# Effect of RNase A digestion on proteins co-purifying with StrepII-GIGYF2 from human HEK293T cells

GIGYF2 and EIF4E2 (4EHP) form a cap-binding translational repressor complex, and GIGYF2 is reported to associate with the nonsense-mediated decay helicase UPF1. StrepII-tagged GIGYF2 co-expressed with EIF4E2 was purified from HEK293T lysates either digested with RNase A or left untreated. The comparison separates partners held by RNA from those that remain bound without it.

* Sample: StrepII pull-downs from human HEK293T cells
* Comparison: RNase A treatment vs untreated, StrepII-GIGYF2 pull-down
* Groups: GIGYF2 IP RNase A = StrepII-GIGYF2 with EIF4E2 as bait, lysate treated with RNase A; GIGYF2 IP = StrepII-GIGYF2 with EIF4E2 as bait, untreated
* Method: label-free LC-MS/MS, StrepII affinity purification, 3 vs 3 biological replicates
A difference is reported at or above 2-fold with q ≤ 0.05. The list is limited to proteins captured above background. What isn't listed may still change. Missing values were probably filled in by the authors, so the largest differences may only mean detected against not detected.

Of 710 proteins tested, 23 were higher and 31 lower in “GIGYF2 IP RNase A” than in “GIGYF2 IP”.

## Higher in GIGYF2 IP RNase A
* RBBP6 (E3 ubiquitin-protein ligase RBBP6) [30×, 3/3 agree]
* FAM98B (Protein FAM98B) [24×, 3/3 agree]
* LUC7L3 (Luc7-like protein 3) [14×, 3/3 agree]
* SKIC3 (Superkiller complex protein 3) [4×, 3/3 agree]
* RPL23 (Large ribosomal subunit protein uL14) [3.8×, 3/3 agree]
* RPS27 (Small ribosomal subunit protein eS27) [3.7×, 3/3 agree]
* FOCAD (Focadhesin) [3×, 3/3 agree]
* YWHAH (14-3-3 protein eta) [2.9×, 3/3 agree]
* LUC7L2 (Putative RNA-binding protein Luc7-like 2) [2.8×, 3/3 agree]
* RPL24 (Large ribosomal subunit protein eL24) [2.7×, 3/3 agree]
* GTPBP4 (GTP-binding protein 4) [2.6×, 3/3 agree]
* DDX1 (ATP-dependent RNA helicase DDX1) [2.5×, 3/3 agree]
* HSD17B4 (Peroxisomal multifunctional enzyme type 2) [2.5×, 3/3 agree]
* ABCE1 (ATP-binding cassette sub-family E member 1) [2.4×, 3/3 agree]
* RBMX (RNA-binding motif protein, X chromosome) [2.4×, 3/3 agree]
* RPL18A (Large ribosomal subunit protein eL20) [2.3×, 3/3 agree]
* DDX23 (Probable ATP-dependent RNA helicase DDX23) [2.3×, 3/3 agree]
* RTCB (RNA-splicing ligase RtcB homolog) [2.3×, 3/3 agree]
* EIF3M (Eukaryotic translation initiation factor 3 subunit M) [2.3×, 3/3 agree]
* DECR1 (2,4-dienoyl-CoA reductase [(3E)-enoyl-CoA-producing], mitochondrial) [2.1×, 3/3 agree]
* EIF3F (Eukaryotic translation initiation factor 3 subunit F) [2.1×, 3/3 agree]
* CKMT1A (Creatine kinase U-type, mitochondrial) [2.1×, 3/3 agree]
* USP10 (Ubiquitin carboxyl-terminal hydrolase 10) [2×, 3/3 agree]

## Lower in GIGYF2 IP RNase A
* TRMT6 (tRNA (adenine(58)-N(1))-methyltransferase non-catalytic subunit TRM6) [140×, 3/3 agree]
* FARSB (Phenylalanine--tRNA ligase beta subunit) [62×, 3/3 agree]
* ELAVL1 (ELAV-like protein 1) [39×, 3/3 agree]
* UPF1 (Regulator of nonsense transcripts 1) [20×, 3/3 agree]
* HNRNPAB (Heterogeneous nuclear ribonucleoprotein A/B) [16×, 3/3 agree]
* PA2G4 (Proliferation-associated protein 2G4) [15×, 3/3 agree]
* FARSA (Phenylalanine--tRNA ligase alpha subunit) [13×, 3/3 agree]
* IGF2BP1 (Insulin-like growth factor 2 mRNA-binding protein 1) [13×, 3/3 agree]
* HNRNPD (Heterogeneous nuclear ribonucleoprotein D0) [8.6×, 3/3 agree]
* IGF2BP2 (Insulin-like growth factor 2 mRNA-binding protein 2) [8×, 3/3 agree]
* CAPRIN1 (Caprin-1) [7.7×, 3/3 agree]
* SMC1A (Structural maintenance of chromosomes protein 1A) [7.2×, 3/3 agree]
* SRSF3 (Serine/arginine-rich splicing factor 3) [6.3×, 3/3 agree]
* FUS (RNA-binding protein FUS) [5.7×, 3/3 agree]
* HNRNPK (Heterogeneous nuclear ribonucleoprotein K) [5.6×, 3/3 agree]
* RBM4/RBM4B (RNA-binding protein 4) [5.4×, 3/3 agree]
* NONO (Non-POU domain-containing octamer-binding protein) [4.7×, 3/3 agree]
* IGF2BP3 (Insulin-like growth factor 2 mRNA-binding protein 3) [3.9×, 3/3 agree]
* EIF5B (Eukaryotic translation initiation factor 5B) [3.6×, 3/3 agree]
* HNRNPU (Heterogeneous nuclear ribonucleoprotein U) [3.5×, 3/3 agree]
* PARP1 (Poly [ADP-ribose] polymerase 1) [3.3×, 3/3 agree]
* HNRNPL (Heterogeneous nuclear ribonucleoprotein L) [3.2×, 3/3 agree]
* SUPT16H (FACT complex subunit SPT16) [2.7×, 3/3 agree]
* HNRNPA2B1 (Heterogeneous nuclear ribonucleoproteins A2/B1) [2.5×, 3/3 agree]
* RPL38 (Large ribosomal subunit protein eL38) [2.4×, 3/3 agree]
* G3BP1 (Ras GTPase-activating protein-binding protein 1) [2.3×, 3/3 agree]
* SFPQ (Splicing factor, proline- and glutamine-rich) [2.3×, 3/3 agree]
* GEMIN5 (Gem-associated protein 5) [2.2×, 3/3 agree]
* POLR1A (DNA-directed RNA polymerase I subunit RPA1) [2.1×, 3/3 agree]
* STAU1 (Double-stranded RNA-binding protein Staufen homolog 1) [2.1×, 3/3 agree]
* SSRP1 (FACT complex subunit SSRP1) [2.1×, 3/3 agree]

Proteins recovered less after RNase digestion are mostly RNA-binding proteins: UPF1, ELAVL1, several hnRNPs, the IGF2BP family, CAPRIN1, G3BP1, FUS and SFPQ. This suggests their association with GIGYF2 depends on RNA, either through shared mRNAs or through binding that requires RNA. Ribosomal proteins change little overall.